## TG 16:1_17:2_18:2

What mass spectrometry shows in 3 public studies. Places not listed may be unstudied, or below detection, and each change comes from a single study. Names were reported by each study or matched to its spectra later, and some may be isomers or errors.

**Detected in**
• testis (Mus musculus)  1 study
• inguinal adipose tissue (Mus musculus)  1 study
• perigonadal adipose tissue (Mus musculus)  1 study
• liver (Mus musculus)  1 study
• liver tumor (Mus musculus)  1 study